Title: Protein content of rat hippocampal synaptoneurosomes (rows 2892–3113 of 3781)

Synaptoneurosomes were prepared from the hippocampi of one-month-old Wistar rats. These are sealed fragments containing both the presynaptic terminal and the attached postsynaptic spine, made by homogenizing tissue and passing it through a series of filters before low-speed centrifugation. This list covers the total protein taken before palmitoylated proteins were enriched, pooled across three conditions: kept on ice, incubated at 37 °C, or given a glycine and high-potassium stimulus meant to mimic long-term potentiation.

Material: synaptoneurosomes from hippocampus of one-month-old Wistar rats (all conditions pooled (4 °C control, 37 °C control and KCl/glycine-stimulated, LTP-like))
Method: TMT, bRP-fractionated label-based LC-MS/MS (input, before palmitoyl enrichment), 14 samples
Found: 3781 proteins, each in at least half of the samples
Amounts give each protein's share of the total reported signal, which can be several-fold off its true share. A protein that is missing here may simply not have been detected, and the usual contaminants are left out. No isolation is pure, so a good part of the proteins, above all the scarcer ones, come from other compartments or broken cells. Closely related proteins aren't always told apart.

Lrrc8b [D4A758] [28 ppm]
Stau1 [Q9ET50] [28 ppm]
Rabgef1 [G3V631] [28 ppm]
Tmcc1 [D3ZH14] [28 ppm]
Ptpn9 [Q641Z2] [28 ppm]
Cdv3 [Q5XIM5] [27 ppm]
Fer [P09760] [27 ppm]
Abhd3 [D4A3D4] [27 ppm]
Fam241b [M0R549] [27 ppm]
Tor1aip1 [Q5PQX1] [27 ppm]
Rasgef1a [D3ZZV7] [27 ppm]
Ctsa [Q6AYS3] [27 ppm]
Dap3 [F7EZZ0] [27 ppm]
Cdk17 [O35831] [27 ppm]
C19h1orf198 [D3ZY47] [27 ppm]
Smap2 [B1WBX6] [27 ppm]
Dab2ip [Q6P730] [27 ppm]
Acsl5 [O88813] [27 ppm]
Metap1 [D3ZE72] [27 ppm]
Pde10a [Q9QYJ6] [27 ppm]
Otud6b [D3ZGY2] [27 ppm]
Zfyve1 [D4A3T4] [27 ppm]
Far1 [Q66H50] [27 ppm]
Dock1 [D3ZZW1] [27 ppm]
Ddx17 [E9PT29] [27 ppm]
Prpf8 [G3V6H2] [27 ppm]
Dmxl1 [D4AA13] [27 ppm]
Hax1 [Q7TSE9] [27 ppm]
Gramd1a [Q3KR56] [27 ppm]
Rab24 [A0A096MKB0] [27 ppm]
Flna [C0JPT7] [27 ppm]
Nmral1 [P86172] [27 ppm]
Prpf6 [A1A5S1] [27 ppm]
Ppp6r1 [D3ZG37] [27 ppm]
Sdcbp [Q9JI92] [27 ppm]
Rab15 [P35289] [27 ppm]
Ralbp1 [Q62796] [27 ppm]
Plcd1 [G3V9D1] [26 ppm]
Coa7 [D4AC65] [26 ppm]
Traf3 [D3Z9G0] [26 ppm]
Igsf3 [A0A0G2K7L2] [26 ppm]
Setd7 [D4ADE5] [26 ppm]
Emilin2 [F1LXD8] [26 ppm]
Pi4k2a [Q99M64] [26 ppm]
Ajm1 [D3ZTF0] [26 ppm]
Prkn [Q9JK66] [26 ppm]
Tmem41b [Q5FVN2] [26 ppm]
Bmerb1 [Q5FVJ5] [26 ppm]
Dennd1a [F1M241] [26 ppm]
Flrt2 [D3ZTV3] [26 ppm]
Nrbp1 [Q3SWT7] [26 ppm]
Amfr [A0A0G2K437] [26 ppm]
Gnpda1 [M0RCH5] [26 ppm]
Lamtor5 [D3ZF11] [26 ppm]
Ptprf [Q64604] [26 ppm]
Clcn4 [P51794] [26 ppm]
Acss1 [D3ZZN3] [26 ppm]
Appl2 [B4F779] [26 ppm]
Mrps16 [D4A7X1] [26 ppm]
Gprasp2 [D4A542] [26 ppm]
Arhgef9 [Q9QX73] [25 ppm]
Pgrmc2 [Q5XIU9] [25 ppm]
Pdk1 [Q63065] [25 ppm]
Epb41l5 [Q5FVG2] [25 ppm]
Foxred1 [D3ZEH2] [25 ppm]
Endog [Q3V5X8] [25 ppm]
Hdhd3 [B2RYT7] [25 ppm]
Vps4b [Q4KLL7] [25 ppm]
Kcnb1 [P15387] [25 ppm]
Nit1 [Q7TQ94] [25 ppm]
Lrba [A0A0G2JYR4] [25 ppm]
Acap3 [A0A0G2K5N8] [25 ppm]
Hbs1l [Q6AXM7] [25 ppm]
Uap1 [D3ZF39] [25 ppm]
Clmn [D4A626] [25 ppm]
Ddhd2 [D3ZJ91] [25 ppm]
Arfgef2 [Q7TSU1] [25 ppm]
Ppp4r4 [A0A0G2JV26] [25 ppm]
Dmac2 [Q5I0I4] [25 ppm]
Ppp2r2d [P56932] [25 ppm]
Adrm1 [Q9JMB5] [25 ppm]
Surf1 [Q9QXU2] [25 ppm]
Itm2c [Q5PQL7] [25 ppm]
Ap3s1 [G3V9Y9] [25 ppm]
Lztfl1 [Q562C6] [25 ppm]
Q5U2Q3 (Ester hydrolase C11orf54 homolog) [25 ppm]
Zw10 [Q4V8C2] [25 ppm]
Chrm1 [P08482] [25 ppm]
Cmtm4 [D4A110] [25 ppm]
Slit1 [O88279] [25 ppm]
Trpm3 [F1LN45] [25 ppm]
Agpat1 [Q6MG85] [25 ppm]
Cbx3 [Q5RJK5] [25 ppm]
Abca2 [Q9ESR9] [24 ppm]
Ppp6r2 [F1M6T6] [24 ppm]
Astn2 [A0A096MK06] [24 ppm]
Gamt [P10868] [24 ppm]
Letmd1 [G3V996] [24 ppm]
Ncstn [Q8CGU6] [24 ppm]
Nudt12 [D4A2H8] [24 ppm]
Lrfn4 [D4ABX8] [24 ppm]
Slc7a8 [Q9WVR6] [24 ppm]
Bmpr2 [F1LQC5] [24 ppm]
Acox3 [Q63448] [24 ppm]
Coq8b [Q6AY19] [24 ppm]
Trip12 [F1LP64] [24 ppm]
Apbb1 [P46933] [24 ppm]
Cacna1a [P54282] [24 ppm]
Cers6 [F1LTP8] [24 ppm]
Mrpl37 [Q6AXT0] [24 ppm]
Gria4 [G3V6W1] [24 ppm]
Dgkh [D3ZSZ6] [24 ppm]
Mrpl14 [Q7M0E7] [24 ppm]
Lrrtm2 [D4A7P2] [24 ppm]
Tmeff1 [Q9QYV1] [24 ppm]
Trappc6b [D3ZES2] [24 ppm]
Nck2 [D4A3M8] [24 ppm]
Cdk5rap3 [Q9JLH7] [24 ppm]
Gramd1b [D3ZYJ5] [24 ppm]
Mtmr6 [A0A0G2JXT6] [24 ppm]
Bcas2 [B5DFM8] [24 ppm]
Carhsp1 [Q9WU49] [24 ppm]
Lrrc73 [Q587K4] [24 ppm]
Ethe1 [B0BNJ4] [24 ppm]
Prr36 [D3ZUH5] [24 ppm]
Slc9a7 [D3ZCI2] [24 ppm]
Katnb1 [Q4VFZ4] [23 ppm]
Phka1 [Q64649] [23 ppm]
Hectd3 [F1LVZ9] [23 ppm]
Cast [P27321] [23 ppm]
Nup210 [P11654] [23 ppm]
Rras [D3Z8L7] [23 ppm]
Jph1 [D3ZQ55] [23 ppm]
Serinc1 [Q7TNK0] [23 ppm]
Fn3krp [B2RYN1] [23 ppm]
Wnk1 [Q9JIH7] [23 ppm]
Dnajc19 [M0R6L8] [23 ppm]
Ehd4 [Q8R3Z7] [23 ppm]
Pgs1 [D4A5W8] [23 ppm]
Pdgfrb [Q05030] [23 ppm]
Rcan1 [Q6IN33] [23 ppm]
Tmem63c [D3ZNF5] [23 ppm]
Trim28 [O08629] [23 ppm]
Zfp638 [D4A0U3] [23 ppm]
Ddi2 [Q4V8J5] [23 ppm]
Ppp1r11 [Q6MFY6] [23 ppm]
Mrpl53 [B2RYW4] [23 ppm]
Ube2g2 [B2RYD0] [23 ppm]
Qng1 [F7FM32] [23 ppm]
Pld1 [P70496] [23 ppm]
Nucb2 [Q9JI85] [23 ppm]
Creld2 [Q4G063] [23 ppm]
Gmppa [Q5XIC1] [23 ppm]
Prpsap1 [Q63468] [23 ppm]
Bsdc1 [D4A3M7] [23 ppm]
Ttr [P02767] [23 ppm]
Evi5l [A0A0G2K1A4] [23 ppm]
Tyro3 [P55146] [22 ppm]
Tbc1d13 [D4AEG7] [22 ppm]
Gga1 [Q5FVF3] [22 ppm]
Ppox [D3ZVN7] [22 ppm]
Nubp2 [Q68FS1] [22 ppm]
Arfgap2 [Q3MID3] [22 ppm]
Plscr3 [Q6QBQ4] [22 ppm]
Ufc1 [Q6BBI8] [22 ppm]
Zfr [Q562A2] [22 ppm]
Impdh2 [E9PU28] [22 ppm]
Hectd1 [D3ZLS5] [22 ppm]
Swap70 [D3ZRE7] [22 ppm]
Pfdn6 [Q6MGC4] [22 ppm]
Copg1 [Q4AEF8] [22 ppm]
Stk25 [Q6V9V9] [22 ppm]
Tmem106b [Q6AYA5] [22 ppm]
Eif3m [D3ZAZ0] [22 ppm]
Rps6kb1 [P67999] [22 ppm]
Srgap1 [F1M287] [22 ppm]
Coq10a [A0A0G2JYY6] [22 ppm]
Cacna1c/Cacna1d [P22002] [22 ppm]
Abca7 [Q7TNJ2] [22 ppm]
Cryl1 [Q811X6] [22 ppm]
Igsf1 [Q925N6] [22 ppm]
Acyp1 [D4A6X4] [22 ppm]
Ttbk1 [A0A0G2JTK1] [22 ppm]
Purg [D3ZYS1] [22 ppm]
Ylpm1 [A0A0G2K678] [22 ppm]
Cav1/Cav3 [P41350] [21 ppm]
Gpat4 [Q0ZFS7] [21 ppm]
B3glct [A0A0G2JUT7] [21 ppm]
Coro2a [A0A0G2QC56] [21 ppm]
Itch [A0A0G2K9T1] [21 ppm]
Zfp483 [Q99PJ8] [21 ppm]
Rps21 [P05765] [21 ppm]
Aarsd1 [Q5XI97] [21 ppm]
Vps13d [A0A0G2JYD4] [21 ppm]
Ptprn [Q63259] [21 ppm]
Celsr2 [Q9QYP2] [21 ppm]
Pnpla6 [D3ZRF6] [21 ppm]
Bri3bp [Q5U3Z5] [21 ppm]
A0A0G2JTW1 [21 ppm]
Raph1 [D4ADX8] [21 ppm]
Edc4 [Q3ZAV8] [21 ppm]
Dgkz [O08560] [21 ppm]
Susd2 [A0A0G2K0Q8] [21 ppm]
Rab3ip [Q62739] [21 ppm]
Pdlim5 [Q62920] [21 ppm]
Mrpl58 [D3ZDP2] [21 ppm]
Sphkap [P0C6C0] [21 ppm]
Zfyve19 [Q499R6] [21 ppm]
Rpl14 [Q63507] [21 ppm]
Vwa5b1 [D3ZP60] [21 ppm]
Map4k3 [Q924I2] [21 ppm]
Rasgrp1 [Q9R1K8] [20 ppm]
Tnpo2 [D3ZER6] [20 ppm]
Gns [Q32KJ5] [20 ppm]
Sema5a [D3ZTD8] [20 ppm]
Map1lc3b [Q62625] [20 ppm]
Slc44a1 [Q8VII6] [20 ppm]
Macrod1 [Q8K4G6] [20 ppm]
Ubxn6 [M0RAE4] [20 ppm]
Cdipt [P70500] [20 ppm]
Hsd17b8 [Q6MGB5] [20 ppm]
Pigk [Q5XIP2] [20 ppm]